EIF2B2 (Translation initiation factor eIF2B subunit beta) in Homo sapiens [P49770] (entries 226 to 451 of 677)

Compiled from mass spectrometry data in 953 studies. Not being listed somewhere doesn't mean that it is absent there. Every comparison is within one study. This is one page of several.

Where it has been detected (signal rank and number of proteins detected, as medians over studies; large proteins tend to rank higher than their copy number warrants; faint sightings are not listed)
* LNCaP cells — #2300 of 6300 (5 studies, 1100 to 3700)
* MIA PaCa-2 cells — #2200 of 6100 (8 studies, middle half 1900 to 2800)
* 451Lu cells — #1800 of 4000 (1 study)
* PL-21 cells — #2200 of 5700 (1 study)
* HepG2 cells — #2400 of 6700 (17 studies, middle half 1700 to 2700)
* skin tumor — #2300 of 6500 (1 study)
* Huh1 cells — #2200 of 5900 (2 studies)
* induced neurons — #2500 of 7600 (3 studies, 2500 to 2700)
* BT-549 cells — #2400 of 7000 (3 studies, 2100 to 3400)
* cytotrophoblast progenitor cells — #1600 of 2900 (1 study)
* VCaP cells — #2300 of 6300 (2 studies, 2100 to 2500)
* iPS cells — #2400 of 7100 (2 studies, 2200 to 2700)
* vertebra bone marrow — #2100 of 5400 (1 study)
* D283 Med cells — #2800 of 9600 (1 study)
* U-87 MG cells — #2600 of 7900 (2 studies, 2300 to 2800)
* kidney endothelial cells — #2700 of 8500 (1 study)
* Hep3B2.1-7 cells — #2400 of 6600 (1 study)
* GP2d cells — #2300 of 6200 (1 study)
* HEK293A cells — #1900 of 4400 (1 study)
* HPAF-II cells — #2100 of 4900 (1 study)
* 293T cells — #2100 of 5400 (2 studies, 2100 to 2200)
* RS4;11 cells — #2200 of 5800 (1 study)
* enteroids — #2300 of 6300 (1 study)
* pericytes — #2400 of 6500 (1 study)
* cardiac endothelial cells — #2700 of 8400 (1 study)
* SW480 and SW620 cells — #1800 of 3700 (1 study)
* dermal microvascular endothelial cells — #2400 of 6700 (2 studies, 2300 to 2600)
* HCT116 cells — #2200 of 5600 (30 studies, middle half 2000 to 2800)
* cardiac fibroblasts — #1900 of 3900 (1 study)
* epithelial cells — #1600 of 2900 (1 study)
* SQ20B cells — #1700 of 3200 (1 study)
* jejunal enteroids — #2400 of 6700 (1 study)
* intestine — #1500 of 2600 (1 study)
* MDA-MB-231-LM2 cells — #2200 of 5600 (1 study)
* HCT-15 cells — #2200 of 5400 (1 study)
* NLF cells — #1800 of 3600 (1 study)
* pancreatic cancer cells — #2500 of 7000 (2 studies, 2500 to 2600)
* adrenal gland — #2400 of 6300 (3 studies, 2200 to 4100)
* astrocytes — #2100 of 4800 (2 studies, 1500 to 2600)
* HepAD38 cells — #2000 of 4400 (1 study)
* EBC-1 cells — #2500 of 7100 (1 study)
* SeAx cells — #1800 of 3500 (1 study)
* skull — #2000 of 4200 (2 studies, 1500 to 2400)
* synovial fibroblasts — #2300 of 6000 (1 study)
* Caco-2 cells — #2200 of 5200 (5 studies, 1500 to 2600)
* ECRF24 cells — #1700 of 3300 (1 study)
* NB1 cells — #2800 of 8300 (2 studies, 2600 to 3000)
* bladder cancer cell lines — #2100 of 4900 (1 study)
* heart left ventricle — #2500 of 6800 (2 studies, 2300 to 2700)
* SNU-423 cells — #2500 of 6600 (1 study)
* BJ-5ta cells — #2400 of 6400 (1 study)
* OMM2.5 cells — #1800 of 3400 (1 study)
* Calu-3 cells — #2600 of 7400 (2 studies, 2300 to 3000)
* lentoid bodies — #2800 of 8700 (1 study)
* A549 cells (Homo sapiens with Influenza A virus) — #2600 of 7100 (4 studies, 2000 to 3800)
* MOLT-4 cells — #2300 of 5600 (2 studies, 2200 to 2400)
* PLB-985 cells — #2400 of 5900 (1 study)
* iPSC-derived neurons — #2500 of 6800 (6 studies, 1100 to 5300)
* valve interstitial cells — #2700 of 7600 (1 study)
* liver endothelial cells — #2800 of 8400 (1 study)
* PEER cells — #1800 of 3400 (1 study)
* pancreatic duct-like organoids — #2200 of 5200 (2 studies, 1900 to 2500)
* KYSE-270 cells — #2800 of 8300 (1 study)
* skeletal muscle myotubes — #1800 of 3300 (1 study)
* medulloblastoma tumor — #2800 of 8300 (1 study)
* QH cells — #1800 of 3500 (1 study)
* HFF-1 cells — #2300 of 5400 (3 studies, 2000 to 2500)
* dermal lymphatic endothelial cells — #2100 of 4600 (1 study)
* SU-DIPGXIII cells — #1600 of 2600 (1 study)
* pericytes (Homo sapiens with Human immunodeficiency virus 1 with Severe acute respiratory syndrome coronavirus 2) — #2500 of 6500 (1 study)
* limbal epithelial stem cells — #2000 of 4100 (1 study)
* stratum corneum — #1800 of 3500 (1 study)
* granulosa cells — #2100 of 4600 (3 studies, 2100 to 2400)
* iPSC-derived cardiac cells — #2600 of 6800 (1 study)
* breast tumor — #2100 of 4500 (4 studies, 1500 to 2900)
* JHOC-5 cells — #2600 of 6900 (2 studies, 2400 to 2800)
* midbrain organoids — #2500 of 6300 (1 study)
* urothelial tumor cells — #1900 of 3700 (1 study)
* NALM-6 cells — #2800 of 8100 (1 study)
* KM12L4a cells — #2400 of 5600 (1 study)
* 1BR3-hTERT cells — #2700 of 7400 (1 study)
* HEL cells — #2300 of 5500 (1 study)
* 22Rv1 cells — #2400 of 5600 (6 studies, 1000 to 2800)
* neural progenitor cells — #2700 of 7300 (3 studies, 2100 to 2800)
* monocyte-derived macrophages — #2400 of 5700 (5 studies, 2000 to 2800)
* lung adenocarcinoma cells — #2700 of 7100 (2 studies, 2300 to 3100)
* pericytes (Homo sapiens with Severe acute respiratory syndrome coronavirus 2) — #2600 of 6500 (1 study)
* trophoblast stem cells — #2300 of 5200 (2 studies, 1700 to 2900)
* trophectoderm-like cells — #3000 of 8600 (1 study)
* CCRF-CEM cells — #1900 of 3600 (1 study)
* A2780 cells — #2800 of 7600 (2 studies, 2500 to 3000)
* LN-18 cells — #1500 of 2300 (1 study)
* tear fluid — #1800 of 3200 (2 studies, 1700 to 1900)
* bone marrow mesenchymal stromal cells — #2500 of 5800 (1 study)
* EGI-1 cells — #2400 of 5800 (1 study)
* A549 cells — #2600 of 6300 (26 studies, middle half 2000 to 2800)
* circulating osteoprogenitor cells — #1700 of 2900 (1 study)
* naive pluripotent stem cells — #2100 of 4300 (1 study)
* organotypic epidermis — #2600 of 6700 (1 study)
* H9 embryonic stem cells — #2200 of 4600 (1 study)
* dental pulp stem cells — #2100 of 4400 (1 study)
* activated CD4+ T cells — #1900 of 3400 (1 study)
* skeletal muscle — #2100 of 4200 (5 studies, 130 to 2900)
* myoblasts — #1900 of 3400 (1 study)
* low-grade serous ovarian carcinoma cell lines — #2400 of 5500 (1 study)
* transplanted colon organoids — #2200 of 4700 (1 study)
* neural stem cells — #3000 of 8400 (2 studies, 2700 to 3300)
* adipocytes — #1800 of 3000 (1 study)
* RCC4 cells — #2600 of 6300 (1 study)
* BT40 cells — #2200 of 4600 (1 study)
* OKF6/TERT1 cells — #2100 of 4100 (1 study)
* HEK293T cells (Homo sapiens with Severe acute respiratory syndrome coronavirus 2) — #2400 of 5200 (1 study)
* kidney tubular epithelial cells — #3100 of 9200 (1 study)
* epidermis of skin equivalent — #2000 of 3700 (1 study)
* THP-1 macrophages (Homo sapiens with Vaccinia virus) — #2800 of 7200 (1 study)
* NCH82 cells — #1700 of 2600 (1 study)
* craniopharyngioma — #2000 of 3600 (1 study)
* Hs 766T cells — #1700 of 2700 (1 study)
* HBEC3-KT cells — #2200 of 4600 (1 study)
* IMR-32 cells — #1900 of 3200 (1 study)
* MUTZ-3 cells — #2100 of 4200 (1 study)
* adipose-derived stem cells — #1800 of 3100 (1 study)
* colon cancer cells — #2600 of 6100 (1 study)
* OE33 cells — #2200 of 4600 (2 studies, 1900 to 2600)
* leukemic stem/progenitor cells — #2900 of 7800 (1 study)
* Capan-2 cells — #2300 of 4900 (1 study)
* A-498 cells — #2900 of 7400 (1 study)
* breast — #2600 of 5900 (3 studies, 1500 to 3200)
* induced pluripotent stem cells — #2900 of 7800 (12 studies, middle half 2200 to 3200)
* HFFF-TERT fibroblasts (Homo sapiens with Human betaherpesvirus 5) — #2800 of 7000 (2 studies, 2100 to 3500)
* melanoma — #2900 of 7300 (3 studies, 1400 to 3900)
* Ewing sarcoma xenograft tumors (Homo sapiens with Mus musculus) — #2500 of 5600 (1 study)
* urothelial tumoroids — #2100 of 3800 (1 study)
* Caco-2 cells (Homo sapiens with Severe acute respiratory syndrome coronavirus 2) — #2400 of 5200 (3 studies, 2000 to 3100)
* Huh7 cells (Homo sapiens with Severe acute respiratory syndrome coronavirus 2) — #2600 of 5900 (2 studies, 2500 to 2700)
* myoblasts (Homo sapiens with Zika virus) — #1900 of 3300 (1 study)
* SUP-T1 cells — #1700 of 2700 (2 studies, 1400 to 2100)
* esophageal epithelium — #1700 of 2500 (1 study)
* T2 cells — #2300 of 4700 (1 study)
* iPSC-derived neuronal cells — #2900 of 7600 (1 study)
* SKM-1 cells — #2600 of 6000 (1 study)
* A549 cells (Homo sapiens with Severe acute respiratory syndrome coronavirus 2) — #2200 of 4100 (4 studies, 1500 to 2600)
* T cells — #2200 of 4400 (5 studies, 1500 to 3200)
* cardiac organoids — #2700 of 6600 (1 study)
* mobilized peripheral blood CD34+ cells — #3100 of 8300 (1 study)
* vertebra — #2600 of 5700 (1 study)
* DKFZ-BT66 cells — #2600 of 5700 (1 study)
* umbilical vein endothelial cells — #2600 of 5900 (3 studies, 1500 to 3100)
* MRC-5 cells (Homo sapiens with Simian adenovirus Y25 with Severe acute respiratory syndrome coronavirus 2) — #2600 of 5900 (1 study)
* perirhinal cortex — #2400 of 4900 (1 study)
* HaCaT cells — #2900 of 7100 (4 studies, 2500 to 3600)
* WM239A cells — #2900 of 7200 (1 study)
* SU.86.86 cells — #3000 of 7900 (1 study)
* pancreatic neuroendocrine neoplasm — #2900 of 7000 (1 study)
* bronchial epithelial cells — #2500 of 5500 (1 study)
* keratinocytes — #2200 of 4200 (5 studies, 1600 to 2900)
* BT-474 cells — #2600 of 5800 (4 studies, 2400 to 3000)
* HFFF2 cells (Homo sapiens with Human betaherpesvirus 5) — #2800 of 6800 (1 study)
* Panc 10.05 cells — #2500 of 5500 (1 study)
* A549-hACE2 cells — #2800 of 6700 (1 study)
* lung tumor — #2400 of 4700 (5 studies, 1500 to 4300)
* cortical plate — #1700 of 2600 (1 study)
* RPE1 cells — #2100 of 3800 (4 studies, 860 to 2700)
* A549-hACE2 cells (Homo sapiens with Severe acute respiratory syndrome coronavirus 2) — #2800 of 6700 (1 study)
* cerebral organoids — #2800 of 6500 (6 studies, 2300 to 3200)
* stem cell-derived cerebral organoids — #2600 of 5600 (1 study)
* MFM223 and MDA-MB-231 cells — #2900 of 6900 (1 study)
* RH36 cells — #2300 of 4300 (1 study)
* CD34+ hematopoietic stem/progenitor cells — #2900 of 7000 (1 study)
* RERF-LC-KJ cells — #2000 of 3300 (1 study)
* bronchial epithelial cells (Homo sapiens with Severe acute respiratory syndrome coronavirus 2) — #2500 of 5400 (1 study)
* KM12 cells — #2600 of 5500 (2 studies, 2300 to 2800)
* MDA-MB-468 cells — #2700 of 6200 (4 studies, 2100 to 3000)
* fibroblasts (Homo sapiens with Murine respirovirus) — #3000 of 7300 (1 study)
* telencephalic organoids — #2700 of 5900 (1 study)
* PSN1 cells — #3300 of 8900 (1 study)
* intestinal epithelial cell monolayers — #2600 of 5500 (1 study)
* medulloblastoma — #3100 of 7700 (2 studies, 2800 to 3400)
* RPTEC/TERT1 cells — #2000 of 3300 (2 studies, 1800 to 2300)
* T24 cells — #3100 of 7700 (2 studies, 2200 to 4000)
* cholangiocytes — #3000 of 7500 (1 study)
* pancreatic tumor — #3200 of 8200 (2 studies, 2700 to 3600)
* 92-1 cells — #1900 of 2900 (1 study)
* endothelial colony forming cells — #3200 of 8300 (1 study)
* PNT1A cells — #2600 of 5300 (1 study)
* A549 cells (Homo sapiens with Influenza B virus) — #2600 of 5300 (1 study)
* coronary artery smooth muscle cells — #2100 of 3600 (2 studies, 1900 to 2300)
* DKFZ-BT40 cells — #2600 of 5600 (1 study)
* bronchial epithelial cells (Homo sapiens with Severe acute respiratory syndrome-related coronavirus) — #2600 of 5400 (1 study)
* H441 cells — #3100 of 7700 (2 studies, 3000 to 3200)
* hepatocyte spheroids — #2000 of 3200 (3 studies, 1800 to 2100)
* colon goblet cells — #2900 of 6800 (1 study)
* blood — #2100 of 3400 (1 study)
* internal thoracic artery endothelial cells — #1900 of 3000 (1 study)
* AML cells — #2700 of 5800 (4 studies, 2500 to 3000)
* endometrium — #2200 of 4000 (1 study)
* brain microvascular endothelial cells — #2500 of 4900 (5 studies, 1800 to 4200)
* fibroblasts — #3000 of 7000 (4 studies, 2900 to 3800)
* brain — #2500 of 5100 (3 studies, 2200 to 2700)
* hepatic stellate cells — #2900 of 6400 (1 study)
* WPMY-1 cells — #2000 of 3100 (1 study)
* kidney cortex — #2800 of 6200 (1 study)
* KARPAS-45 cells — #2100 of 3400 (1 study)
* SK-N-SH cells (Homo sapiens with Severe acute respiratory syndrome coronavirus 2) — #2500 of 4600 (1 study)
* OVCAR-8 cells — #2900 of 6300 (2 studies, 1900 to 3800)
* MEL202 R625G-DEG cells — #3200 of 7900 (1 study)
* iPSC-derived microglia — #2900 of 6500 (3 studies, 1200 to 3000)
* liver — #2500 of 4900 (13 studies, middle half 2400 to 2900)
* liver spheroids — #2800 of 5900 (1 study)
* H1975 cells — #2000 of 3000 (1 study)
* diffuse intrinsic pontine glioma cells — #2300 of 3800 (1 study)
* SW1463 cells — #3400 of 8600 (1 study)
* pluripotent stem cell-derived neurons — #2300 of 4100 (1 study)
* SK-HEP-1 cells — #2200 of 3600 (1 study)
* left ventricle myocardium — #1900 of 2800 (1 study)
* induced regulatory T cells — #2200 of 3500 (1 study)
* HMEC-1 cells — #2100 of 3300 (1 study)
* LS180 cells — #3800 of 11000 (1 study)
* Caki-2 cells — #2100 of 3300 (1 study)
* fibroblasts (Homo sapiens with Human betaherpesvirus 5) — #3100 of 6900 (1 study)
* LOUCY cells — #2200 of 3600 (1 study)
* pelvis bone marrow — #2700 of 5500 (1 study)
* hippocampus — #2700 of 5300 (1 study)
* P12-ICHIKAWA cells — #2100 of 3300 (1 study)
* cerebellum — #2300 of 3800 (3 studies, 1900 to 2300)
* gastric cancer cell lines — #3200 of 7500 (1 study)